Title: apc-17 (Anaphase Promoting Complex see also mat), Caenorhabditis elegans

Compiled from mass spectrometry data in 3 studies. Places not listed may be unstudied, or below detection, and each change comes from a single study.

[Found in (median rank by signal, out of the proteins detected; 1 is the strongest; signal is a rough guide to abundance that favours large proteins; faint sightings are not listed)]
  whole organism | rank 3200 of 5300 (1 study)

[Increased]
  insoluble protein aggregates from Caenorhabditis elegans | day 6 vs day 0, wild type | 1.6-fold (n=3)
  whole adult Caenorhabditis elegans worms fed E. coli HT115 | tif-1A RNAi vs control RNAi at adult day 12 | 3.8-fold (n=5)

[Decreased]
  whole adult Caenorhabditis elegans worms fed E. coli HT115 | adult day 12 vs adult day 2, both control RNAi | 3.6-fold (n=5)